**Equus caballus SRSF6 – Serine and arginine rich splicing factor 6**

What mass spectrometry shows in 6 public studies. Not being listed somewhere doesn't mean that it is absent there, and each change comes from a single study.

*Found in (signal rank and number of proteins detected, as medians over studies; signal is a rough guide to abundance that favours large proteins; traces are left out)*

* endometrium [#270 of 2000 (1 study)]
* superficial digital flexor tendon [#1400 of 4600 (1 study)]
* myofibroblasts [#1400 of 3200 (1 study)]
* articular cartilage [#1400 of 3000 (1 study)]
* right atrium [#1800 of 3900 (2 studies, 1500 to 2000)]
* common digital extensor tendon [#1800 of 3800 (1 study)]
* left atrium [#1800 of 3800 (2 studies, 1500 to 2200)]
* left ventricle [#2200 of 4500 (1 study)]
* right ventricle [#2200 of 4600 (1 study)]
* deep digital flexor tendon [#2100 of 3900 (1 study)]